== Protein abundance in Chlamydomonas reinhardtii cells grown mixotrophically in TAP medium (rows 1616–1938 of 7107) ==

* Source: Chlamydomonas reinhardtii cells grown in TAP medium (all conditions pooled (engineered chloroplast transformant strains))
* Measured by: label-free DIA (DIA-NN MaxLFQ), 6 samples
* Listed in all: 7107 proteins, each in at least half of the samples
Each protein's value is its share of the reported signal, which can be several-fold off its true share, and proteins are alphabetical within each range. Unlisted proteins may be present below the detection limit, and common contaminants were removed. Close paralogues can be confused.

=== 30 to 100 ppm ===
Gene name	Accession	Protein
182392p	A8HYK9	182392p
ATP6	Q8H2C1	F-ATPase protein 6
beta-CA1	P93108	Carbonic anhydrase
CAH3	Q39588	Carbonic anhydrase
CHLRE_01g002500v5	A0A2K3E4T1	Uncharacterized protein
CHLRE_01g014000v5	A0A2K3E5T6	Uncharacterized protein
CHLRE_01g018650v5	A0A2K3E637	PHD-type domain-containing protein
CHLRE_01g020400v5	A8HPU4	WD40 repeat-containing protein SMU1
CHLRE_01g025551v5	A0A2K3E6I7	S1 motif domain-containing protein
CHLRE_01g026650v5	A0A2K3E6I2	MoaB/Mog domain-containing protein
CHLRE_01g027850v5	A0A2K3E6K8	NADH:ubiquinone oxidoreductase intermediate-associated protein 30 domain-containing protein
CHLRE_01g030800v5	A0A2K3E6P1	COP9 signalosome complex subunit 2
CHLRE_01g031100v5	A0A2K3E6S5	PDZ domain-containing protein
CHLRE_01g034380v5	A0A2K3E711	RanBP2-type domain-containing protein
CHLRE_01g037400v5	A0A2K3E769	peptidylprolyl isomerase
CHLRE_01g038650v5	A0A2K3E780	RRM domain-containing protein
CHLRE_01g045100v5	A8HMY3	Uncharacterized protein
CHLRE_01g045640v5	A0A2K3E7Q3	Carbohydrate kinase PfkB domain-containing protein
CHLRE_01g049000v5	A8HN94	4a-hydroxytetrahydrobiopterin dehydratase
CHLRE_01g052050v5	A8HNJ6	Ubiquinol-cytochrome c chaperone domain-containing protein
CHLRE_01g054700v5	A0A2K3E8A4	Uncharacterized protein
CHLRE_01g069472v5	A0A2K3E8I8	cysteine--tRNA ligase
CHLRE_02g073200v5	A0A2K3DZY2	Threonine dehydratase
CHLRE_02g073250v5	A0A2K3E015	TFIIS central domain-containing protein
CHLRE_02g074650v5	A0A2K3E021	ACB domain-containing protein
CHLRE_02g074700v5	A8I9X7	Uncharacterized protein
CHLRE_02g077550v5	A8IA98	Pherophorin domain-containing protein
CHLRE_02g078550v5	A0A2K3E0E3	Trichohyalin-plectin-homology domain-containing protein
CHLRE_02g080150v5	A0A2K3E0I7	Flagellar associated protein
CHLRE_02g081550v5	A8I7Y8	Adenylate kinase isoenzyme 6 homolog
CHLRE_02g082877v5	A0A2K3E0P9	serine--tRNA ligase
CHLRE_02g084650v5	A0A2K3E0S6	Importin N-terminal domain-containing protein
CHLRE_02g086700v5	A0A2K3E0Z0	Conserved oligomeric Golgi complex subunit 7
CHLRE_02g086887v5	A0A2K3E0Z7	Peptidase S59 domain-containing protein
CHLRE_02g089100v5	A8I901	Coatomer subunit delta
CHLRE_02g097250v5	A0A2K3E212	Importin N-terminal domain-containing protein
CHLRE_02g097550v5	A0A2K3E242	Transcriptional regulatory protein
CHLRE_02g097650v5	A8I274	Uncharacterized protein
CHLRE_02g098150v5	A8I252	Carbohydrate kinase FGGY C-terminal domain-containing protein
CHLRE_02g101100v5	A0A2K3E298	DDRGK domain-containing protein 1
CHLRE_02g104350v5	A0A2K3E2I4	Thioredoxin domain-containing protein
CHLRE_02g104951v5	A0A2K3E2K3	Uncharacterized protein
CHLRE_02g111300v5	A0A2K3E305	HNH nuclease domain-containing protein
CHLRE_02g115000v5	A0A2K3E385	Uncharacterized protein
CHLRE_02g141626v5	A0A2K3E4A6	type I protein arginine methyltransferase
CHLRE_02g142126v5	A8JDK1	Uncharacterized protein
CHLRE_02g147700v5	A0A2K3E3L6	Amidohydrolase-related domain-containing protein
CHLRE_03g143927v5	A0A2K3DV44	Uncharacterized protein
CHLRE_03g143947v5	A8J384	SnoaL-like domain-containing protein
CHLRE_03g145867v5	A0A2K3DVD3	Uncharacterized protein
CHLRE_03g149950v5	A0A2K3DVP3	Uncharacterized protein
CHLRE_03g154900v5	A0A2K3DVZ0	C3H1-type domain-containing protein
CHLRE_03g161400v5	A8IFZ9	Tryptophan synthase
CHLRE_03g168850v5	A8IEZ1	Mitochondrial ribosomal protein L53
CHLRE_03g169150v5	A0A2K3DWX9	RRM domain-containing protein
CHLRE_03g169900v5	Q84X79	CR008 protein
CHLRE_03g171600v5	A0A2K3DX37	Survival protein SurE-like phosphatase/nucleotidase domain-containing protein
CHLRE_03g176700v5	A0A2K3DXG4	Small ribosomal subunit protein mS29
CHLRE_03g177200v5	A0A2K3DXG9	RRM domain-containing protein
CHLRE_03g177900v5	A0A2K3DXJ3	Metaxin
CHLRE_03g178400v5	A0A2K3DXJ8	Uncharacterized protein
CHLRE_03g178600v5	A0A2K3DXL6	DNA topoisomerase I
CHLRE_03g178650v5	A0A2K3DXM2	DNA replication licensing factor MCM6
CHLRE_03g179860v5	A0A2K3DXQ0	SAM-dependent MTase RsmB/NOP-type domain-containing protein
CHLRE_03g180800v5	A0A2K3DXQ9	Histone deacetylase interacting domain-containing protein
CHLRE_03g182350v5	A0A2K3DXU2	Uncharacterized protein
CHLRE_03g183050v5	A8JH76	Uncharacterized protein
CHLRE_03g183100v5	A8JH77	Uncharacterized protein
CHLRE_03g184550v5	A0A2K3DY03	DUF1995 domain-containing protein
CHLRE_03g185500v5	A0A2K3DY21	Inositol hexakisphosphate and diphosphoinositol-pentakisphosphate kinase
CHLRE_03g190750v5	A0A2K3DYD5	dTMP kinase
CHLRE_03g192450v5	A0A2K3DYE9	Guanylate cyclase domain-containing protein
CHLRE_03g194150v5	A8IWK7	Fcf2 pre-rRNA processing C-terminal domain-containing protein
CHLRE_03g194800v5	A0A2K3DYJ8	Protein CLP1 homolog
CHLRE_03g199950v5	A0A2K3DZH1	Uncharacterized protein
CHLRE_03g200000v5	A8IXR2	EF-hand domain-containing protein
CHLRE_03g206550v5	A8IX81	Uncharacterized protein
CHLRE_03g207400v5	A0A2K3DYX8	VWFA domain-containing protein
CHLRE_03g210513v5	A8JBW0	NADH:flavin oxidoreductase/NADH oxidase N-terminal domain-containing protein
CHLRE_04g212300v5	A0A2K3DTX8	PPM-type phosphatase domain-containing protein
CHLRE_04g213100v5	A8J9U6	Uncharacterized protein
CHLRE_04g215850v5	A8J9Q1	Importin subunit alpha
CHLRE_04g216350v5	A0A2K3DTP5	NADP-dependent oxidoreductase domain-containing protein
CHLRE_04g217935v5	A0A2K3DTH4	TOG domain-containing protein
CHLRE_04g219450v5	A0A2K3DU59	Rieske domain-containing protein
CHLRE_04g226050v5	A0A2K3DUM3	Sulfatase N-terminal domain-containing protein
CHLRE_04g226950v5	A0A2K3DUP6	26S proteasome non-ATPase regulatory subunit 9
CHLRE_04g227350v5	A0A2K3DUR5	CCR4-NOT transcription complex subunit 3
CHLRE_04g229000v5	A0A2K3DUX1	Inositol-pentakisphosphate 2-kinase
CHLRE_04g230830v5	A0A2K3DUY4	UBX domain-containing protein
CHLRE_04g230928v5	A0A2K3DV09	Sulfhydryl oxidase
CHLRE_05g230850v5	A0A2K3DRY6	Uncharacterized protein
CHLRE_05g232002v5	A0A2K3DRX6	Acyl-coenzyme A oxidase
CHLRE_05g232750v5	Q6UPR2	non-specific serine/threonine protein kinase
CHLRE_05g234050v5	A0A2K3DRS4	Uncharacterized protein
CHLRE_05g236150v5	A8J8D4	Uncharacterized protein
CHLRE_05g241639v5	A0A2K3DSM3	YchJ-like middle NTF2-like domain-containing protein
CHLRE_05g243451v5	A0A2K3DSC0	Maf-like protein
CHLRE_05g247450v5	A0A2K3DS48	Rhodanese domain-containing protein
CHLRE_06g249300v5	A0A2K3DLW2	Actin-related protein
CHLRE_06g252450v5	A0A2K3DM13	Uncharacterized protein
CHLRE_06g268700v5	A0A2K3DN58	Uncharacterized protein
CHLRE_06g271200v5	A0A2K3DNE4	Rhodanese domain-containing protein
CHLRE_06g273050v5	A8HVN7	Uncharacterized protein
CHLRE_06g278103v5	A0A2K3DNU6	DOMON domain-containing protein
CHLRE_06g278125v5	A0A2K3DNX1	Uncharacterized protein
CHLRE_06g278183v5	A8J916	Uncharacterized protein
CHLRE_06g278500v5	A0A2K3DPJ9	tRNA (guanine(9)-N(1))-methyltransferase
CHLRE_06g284100v5	Q94CJ2	Rh protein
CHLRE_06g284550v5	A0A2K3DPV0	NusG-like N-terminal domain-containing protein
CHLRE_06g287250v5	A0A2K3DQ69	Conserved oligomeric Golgi complex subunit 4
CHLRE_06g294400v5	A0A2K3DQH1	Nicastrin
CHLRE_06g294700v5	A0A2K3DQN2	PLAT domain-containing protein
CHLRE_06g296250v5	A0A2K3DQL0	Lysine--tRNA ligase
CHLRE_06g298600v5	A0A2K3DQT1	MYND-type domain-containing protein
CHLRE_06g302600v5	A0A2K3DR27	VHS domain-containing protein
CHLRE_06g302800v5	A8INH4	non-specific serine/threonine protein kinase
CHLRE_06g304400v5	A0A2K3DR68	SOUL heme-binding protein
CHLRE_06g304800v5	A0A2K3DR92	Epidermal growth factor receptor substrate 15
CHLRE_06g307850v5	A0A2K3DRH5	RRM domain-containing protein
CHLRE_07g313164v5	A0A2K3DIG9	Carboxypeptidase
CHLRE_07g315750v5	A8I6B9	Ketoreductase domain-containing protein
CHLRE_07g318000v5	A0A2K3DIU6	NECAP PHear domain-containing protein
CHLRE_07g319950v5	A0A2K3DJ01	Stress-response A/B barrel domain-containing protein
CHLRE_07g320950v5	A0A2K3DJ15	Alfin N-terminal domain-containing protein
CHLRE_07g326450v5	A0A2K3DJJ2	PX domain-containing protein
CHLRE_07g331800v5	A0A2K3DJZ6	Carbohydrate kinase PfkB domain-containing protein
CHLRE_07g332500v5	A0A2K3DK17	Glycosyltransferase
CHLRE_07g335400v5	A8JCJ9	ABC transporter domain-containing protein
CHLRE_07g338900v5	A0A2K3DKE3	RRM domain-containing protein
CHLRE_07g339250v5	A0A2K3DKF3	WH1 domain-containing protein
CHLRE_07g344600v5	A0A2K3DKT2	phosphoglycerate dehydrogenase
CHLRE_07g348250v5	A0A2K3DL40	Ribosome biogenesis protein NOP53
CHLRE_07g352350v5	A0A2K3DLF7	AAA+ ATPase domain-containing protein
CHLRE_08g358540v5	A0A2K3DG80	DUF304 domain-containing protein
CHLRE_08g358552v5	A0A2K3DG91	Uncharacterized protein
CHLRE_08g358563v5	A0A2K3DG81	RNA helicase
CHLRE_08g370300v5	A8JER6	Transcription and mRNA export factor ENY2
CHLRE_08g373450v5	A0A2K3DHJ2	1,4-alpha-glucan branching enzyme
CHLRE_08g374800v5	A0A2K3DHL4	tRNA (guanine-N(7)-)-methyltransferase non-catalytic subunit
CHLRE_08g375200v5	A0A2K3DHN4	EF-hand domain-containing protein
CHLRE_08g383050v5	A0A2K3DI74	AB hydrolase-1 domain-containing protein
CHLRE_08g384864v5	A0A2K3DIC3	SH3 domain-containing protein
CHLRE_08g384900v5	A0A2K3DIA9	Protein kinase domain-containing protein
CHLRE_08g385500v5	A0A2K3DID5	Alpha-amylase
CHLRE_09g386350v5	A8J1C2	Transcription elongation factor
CHLRE_09g387300v5	A0A2K3DDS0	Pinin/SDK/MemA protein domain-containing protein
CHLRE_09g389550v5	A0A2K3DDL2	J domain-containing protein
CHLRE_09g389986v5	A0A2K3DE30	Uncharacterized protein
CHLRE_09g392542v5	A0A2K3DEA3	Histone methyltransferase
CHLRE_09g395621v5	A8J0D6	Uncharacterized protein
CHLRE_09g395800v5	A0A2K3DD74	Uncharacterized protein
CHLRE_09g397512v5	A0A2K3DEQ0	Nucleotide exchange factor Fes1 domain-containing protein
CHLRE_09g398808v5	A0A2K3DEU8	GRIP domain-containing protein
CHLRE_09g400000v5	A0A2K3DCW4	DDT domain-containing protein
CHLRE_09g400775v5	A0A2K3DEY7	FeS cluster biogenesis domain-containing protein
CHLRE_09g405750v5	A7UCH9	Carbonic anhydrase
CHLRE_09g408000v5	A8J7U3	Uncharacterized protein
CHLRE_09g408464v5	A0A2K3DFG2	Fe2OG dioxygenase domain-containing protein
CHLRE_10g419550v5	A0A2K3D927	Cyclic phosphodiesterase
CHLRE_10g420100v5	A0A2K3D945	J domain-containing protein
CHLRE_10g428350v5	A0A2K3D9N2	Uncharacterized protein
CHLRE_10g428750v5	A0A2K3D9Q2	S1 motif domain-containing protein
CHLRE_10g432000v5	A0A2K3D9X5	DNA damage-binding protein 1
CHLRE_10g433000v5	A0A2K3D9Z9	glycine--tRNA ligase
CHLRE_10g433100v5	A0A2K3DA02	Uncharacterized protein
CHLRE_10g434400v5	Q9ATK5	PF6 protein
CHLRE_10g435400v5	A0A2K3DA55	IST1-like protein
CHLRE_10g438600v5	A0A2K3DAC3	Translation machinery associated TMA7
CHLRE_10g443300v5	Q6UPR1	non-specific serine/threonine protein kinase
CHLRE_10g443650v5	A0A2K3DAN0	TUG ubiquitin-like domain-containing protein
CHLRE_10g446550v5	A8HZ87	V-type proton ATPase subunit F
CHLRE_10g448650v5	A0A2K3DB02	DAGKc domain-containing protein
CHLRE_10g450500v5	A0A2K3DB45	CBM20 domain-containing protein
CHLRE_10g454600v5	A0A2K3DBE6	Uncharacterized protein
CHLRE_10g456900v5	A0A2K3DBK2	5'-nucleotidase
CHLRE_10g457500v5	A8I0Q1	Association with the SNF1 complex (ASC) domain-containing protein
CHLRE_10g461950v5	A8I1A7	Proteasome subunit beta
CHLRE_10g464050v5	A0A2K3DC38	Uncharacterized protein
CHLRE_10g466650v5	A8I1S7	EF-hand domain-containing protein
CHLRE_11g467575v5	A0A2K3D7B2	Clp R domain-containing protein
CHLRE_11g467590v5	A0A2K3D7D2	Uncharacterized protein
CHLRE_11g467707v5	A8J9X1	ATP synthase F1 complex delta/epsilon subunit N-terminal domain-containing protein
CHLRE_11g467759v5	A0A2K3D7X5	Uncharacterized protein
CHLRE_11g477500v5	A0A2K3D8G1	DUF4149 domain-containing protein
CHLRE_11g477800v5	A0A2K3D8H4	histone deacetylase
CHLRE_11g478240v5	A0A2K3D8I1	COP9 signalosome complex subunit 4
CHLRE_11g478300v5	A0A2K3D8H7	S-adenosyl-L-methionine-dependent methyltransferase
CHLRE_11g478950v5	A0A2K3D8I9	Uncharacterized protein
CHLRE_11g479150v5	A0A2K3D8J3	Uncharacterized protein
CHLRE_11g479750v5	A0A2K3D8M7	signal-recognition-particle GTPase
CHLRE_11g482450v5	A0A2K3D8T4	HMG box domain-containing protein
CHLRE_12g484350v5	A0A2K3D1M9	CBS domain-containing protein
CHLRE_12g485850v5	A8IL11	Uncharacterized protein
CHLRE_12g486550v5	A0A2K3D2F0	Flagellar associated protein
CHLRE_12g487700v5	A0A2K3D2B3	Flagellar associated protein
CHLRE_12g488850v5	A0A2K3D282	Clathrin adaptor alpha/beta/gamma-adaptin appendage Ig-like subdomain domain-containing protein
CHLRE_12g489750v5	A0A2K3D260	Cilia- and flagella-associated protein 52
CHLRE_12g492950v5	A8JDR3	Ribonucleoside-diphosphate reductase
CHLRE_12g494100v5	A0A2K3D1T9	Splicing factor 3B subunit 1 domain-containing protein
CHLRE_12g494350v5	A0A2K3D1S0	Transmembrane 9 superfamily member
CHLRE_12g494900v5	A8JDN1	Serine/threonine-protein phosphatase
CHLRE_12g495650v5	A0A2K3D224	Guanine nucleotide-binding protein subunit beta-like protein
CHLRE_12g499350v5	A8JGI1	Uncharacterized protein
CHLRE_12g500550v5	A0A2K3D393	VWFA domain-containing protein
CHLRE_12g502300v5	A8IJE5	Uncharacterized protein
CHLRE_12g508300v5	A8IKA6	Uncharacterized protein
CHLRE_12g508350v5	A0A2K3D2Q8	Uncharacterized protein
CHLRE_12g509350v5	A0A2K3D2Q7	EF-hand domain-containing protein
CHLRE_12g510550v5	A0A2K3D2L5	Uncharacterized protein
CHLRE_12g511700v5	A8IKV5	Uncharacterized protein
CHLRE_12g512600v5	A8IKZ2	Large ribosomal subunit protein uL15/eL18 domain-containing protein
CHLRE_12g518650v5	A8J664	3-beta hydroxysteroid dehydrogenase/isomerase domain-containing protein
CHLRE_12g520450v5	A0A2K3D414	ShKT domain-containing protein
CHLRE_12g521350v5	A8J5W3	Uncharacterized protein
CHLRE_12g522050v5	A0A2K3D459	Peptidase M16 C-terminal domain-containing protein
CHLRE_12g527300v5	A8J5E0	AAA+ ATPase domain-containing protein
CHLRE_12g527500v5	A0A2K3D4J8	Uncharacterized protein
CHLRE_12g527600v5	A0A2K3D4K7	Polyglutamine-binding protein 1
CHLRE_12g528050v5	A0A2K3D4L2	Uncharacterized protein
CHLRE_12g528850v5	A8J594	Uncharacterized protein
CHLRE_12g531900v5	A0A2K3D4W9	Flavodoxin-like domain-containing protein
CHLRE_12g535700v5	A0A2K3D554	Uncharacterized protein
CHLRE_12g537550v5	A0A2K3D588	Uncharacterized protein
CHLRE_12g545150v5	A0A2K3D6K4	ENTH domain-containing protein
CHLRE_12g548200v5	A0A2K3D6D8	Glyoxysomal processing protease, glyoxysomal
CHLRE_12g549750v5	A8IYG8	non-specific serine/threonine protein kinase
CHLRE_12g550200v5	A0A2K3D678	Methyltransferase type 11 domain-containing protein
CHLRE_12g552300v5	A0A2K3D619	C-type lectin domain-containing protein
CHLRE_12g552850v5	A0A2K3D614	Aminomethyltransferase folate-binding domain-containing protein
CHLRE_12g557100v5	A0A2K3D5S2	protein-L-isoaspartate(D-aspartate) O-methyltransferase
CHLRE_12g557252v5	A0A2K3D5R4	ELMO domain-containing protein
CHLRE_12g558250v5	A0A2K3D5P0	V-SNARE coiled-coil homology domain-containing protein
CHLRE_12g558550v5	A0A2K3D5N5	AB hydrolase-1 domain-containing protein
CHLRE_12g559450v5	A0A2K3D5L8	C2 domain-containing protein
CHLRE_13g562150v5	A0A2K3CYZ7	Obg-like ATPase 1
CHLRE_13g564550v5	A0A2K3CZ66	DNA-directed RNA polymerase III subunit RPC9
CHLRE_13g565550v5	A8HRP7	DNA-directed RNA polymerase RBP11-like dimerisation domain-containing protein
CHLRE_13g568850v5	Q944M9	Iron-sulfur cluster assembly protein
CHLRE_13g574800v5	A8HT22	Cytochrome b5 heme-binding domain-containing protein
CHLRE_13g577950v5	A0A2K3D047	Charged multivesicular body protein 5
CHLRE_13g581450v5	A0A2K3D0E5	PCI domain-containing protein
CHLRE_13g581900v5	A0A2K3D0F0	SET domain-containing protein
CHLRE_13g586350v5	A0A2K3D0R8	Photolyase/cryptochrome alpha/beta domain-containing protein
CHLRE_13g587000v5	A0A2K3D0T5	Uncharacterized protein
CHLRE_13g587100v5	A8HUP3	Uncharacterized protein
CHLRE_13g588310v5	A0A2K3D0V7	Uncharacterized protein
CHLRE_13g589167v5	A0A2K3D117	Uncharacterized protein
CHLRE_13g592050v5	A8IWA3	allantoinase
CHLRE_13g603000v5	A0A2K3D175	3',5'-cyclic-GMP phosphodiesterase
CHLRE_13g603950v5	A0A2K3D1B1	PPIase cyclophilin-type domain-containing protein
CHLRE_13g604600v5	A0A2K3D1C1	Small acidic protein-like domain-containing protein
CHLRE_13g607350v5	A0A2K3D1I6	carbonic anhydrase
CHLRE_14g611517v5	A0A2K3CX98	GST C-terminal domain-containing protein
CHLRE_14g613134v5	A0A2K3CXD6	Rubisco LSMT substrate-binding domain-containing protein
CHLRE_14g614950v5	A0A2K3CXL0	Uncharacterized protein
CHLRE_14g615800v5	A0A2K3CXK4	CASTOR/POLLUX/SYM8 ion channel conserved domain-containing protein
CHLRE_14g616100v5	A0A2K3CXM5	FK506-binding protein
CHLRE_14g617826v5	Q6QAY4	Mitochondrial NADH:ubiquinone oxidoreductase 23 kDa subunit
CHLRE_14g626750v5	A8IV37	Uncharacterized protein
CHLRE_14g629000v5	A8IUY7	Nucleotide-diphospho-sugar transferase domain-containing protein
CHLRE_14g632000v5	A0A2K3CYR7	GrpE protein homolog
CHLRE_14g632775v5	A0A2K3CYU3	PCI domain-containing protein
CHLRE_15g637216v5	A0A2K3CWJ0	Uncharacterized protein
CHLRE_15g638400v5	A0A2K3CWT8	UspA domain-containing protein
CHLRE_15g640250v5	A0A2K3CWM0	60S ribosomal export protein NMD3
CHLRE_16g647534v5	A0A2K3CSL7	Thioredoxin domain-containing protein
CHLRE_16g657650v5	A8J8I8	Uncharacterized protein
CHLRE_16g658526v5	A0A2K3CTC6	Uncharacterized protein
CHLRE_16g660800v5	A0A2K3CTI6	Tim44-like domain-containing protein
CHLRE_16g664000v5	A0A2K3CTQ7	SET domain-containing protein
CHLRE_16g664600v5	Q6UP32	NADH dehydrogenase [ubiquinone] 1 alpha subcomplex subunit 13
CHLRE_16g665200v5	A8JF88	Uncharacterized protein
CHLRE_16g668150v5	A0A2K3CUF3	Flagellar associated protein
CHLRE_16g670100v5	A0A2K3CUA8	Uncharacterized protein
CHLRE_16g672397v5	A0A2K3CTY6	protein-serine/threonine phosphatase
CHLRE_16g678851v5	A0A2K3CV74	PsbP C-terminal domain-containing protein
CHLRE_16g680700v5	A8J3W1	Uncharacterized protein
CHLRE_16g681900v5	A0A2K3CV14	CpSecY
CHLRE_16g682100v5	A8IS20	Tropinone reductase
CHLRE_16g683450v5	A0A2K3CUX3	glucose-1-phosphate adenylyltransferase
CHLRE_16g684350v5	A0A2K3CUU1	Uncharacterized protein
CHLRE_16g685500v5	A0A2K3CUS8	Galactose oxidase
CHLRE_16g689050v5	A0A2K3CU56	Acyl-coenzyme A oxidase
CHLRE_16g689647v5	A0A2K3CW87	Argonaute-like protein
CHLRE_16g695100v5	A0A2K3CS90	Acyl-CoA oxidase
CHLRE_17g698450v5	A0A2K3CNR2	Uncharacterized protein
CHLRE_17g699000v5	A0A2K3CNT1	Phosphate acetyltransferase
CHLRE_17g699600v5	A8IQL7	Uncharacterized protein
CHLRE_17g700250v5	A0A2K3CNV8	Uncharacterized protein
CHLRE_17g701050v5	A0A2K3CNX7	C2H2-type domain-containing protein
CHLRE_17g703850v5	A8IPZ5	Uncharacterized protein
CHLRE_17g707050v5	A0A2K3CPC0	RRM domain-containing protein
CHLRE_17g708100v5	A8IR93	Hypoxanthine phosphoribosyltransferase
CHLRE_17g712300v5	A0A2K3CPR2	Uncharacterized protein
CHLRE_17g713200v5	A0A2K3CPR8	Uncharacterized protein
CHLRE_17g715000v5	A0A2K3CPW9	33 kDa chaperonin
CHLRE_17g716400v5	A0A2K3CPY6	ZN622/Rei1/Reh1 zinc finger C2H2-type domain-containing protein
CHLRE_17g718250v5	A0A2K3CQ43	RmlD-like substrate binding domain-containing protein
CHLRE_17g727700v5	A0A2K3CQR4	RNA helicase
CHLRE_17g732850v5	A0A2K3CR47	Thioredoxin domain-containing protein
CHLRE_17g737250v5	A8JCA8	Elongation factor Tu, chloroplastic
CHLRE_17g741200v5	Q84TR5	Microtubule-associated protein EB1
CHLRE_17g744897v5	A0A2K3CS08	Uncharacterized protein
CHLRE_19g750247v5	A0A2K3CNC7	NnrU domain-containing protein
CLPT3	A8ID95	ATP-dependent Clp protease ATP-binding subunit CLPT3, chloroplastic
COQ3	A0A2K3D9D3	Ubiquinone biosynthesis O-methyltransferase, mitochondrial
FDX6	Q2HZ21	Ferredoxin
h43	Q9LD42	Fe-assimilating protein 1
IFT81	Q68RJ5	Intraflagellar transport protein 81
KLP1	P46870	Kinesin-like protein KLP1
LSM1	A8IVB1	U6 snRNA-associated Sm-like protein LSm1
MSD3	A8J3M8	superoxide dismutase
ND5	P08739	NADH-ubiquinone oxidoreductase chain 5
PMA2	Q93Z22	Plasma membrane ATPase
PSY	Q6J214	15-cis-phytoene synthase
rps18	O20032	Small ribosomal subunit protein bS18c
rps2	A0A218N8X3	Small ribosomal subunit protein uS2c
rps4	P48270	Small ribosomal subunit protein uS4c
RSP3	P12759	Flagellar radial spoke protein 3
SM	Q0ZAI8	Putative sphingomylinase
STT7	Q84V18	Serine/threonine-protein kinase stt7, chloroplastic
YPTC1	Q39571	GTP-binding protein YPTC1